== S-adenosylmethionine synthase (M0ZAM5) in Hordeum vulgare ==

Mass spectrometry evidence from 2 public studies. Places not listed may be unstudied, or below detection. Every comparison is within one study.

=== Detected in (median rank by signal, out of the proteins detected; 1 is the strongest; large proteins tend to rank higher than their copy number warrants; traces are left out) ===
- root tip [rank 45 of 3900 (1 study)]
- root [rank 1300 of 1900 (1 study)]

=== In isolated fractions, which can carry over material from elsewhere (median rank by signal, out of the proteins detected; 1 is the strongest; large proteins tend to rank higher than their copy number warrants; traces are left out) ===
- root tip, chromosome-depleted fraction [rank 160 of 4200 (1 study)]
- root tip, chromosomes [rank 230 of 3400 (1 study)]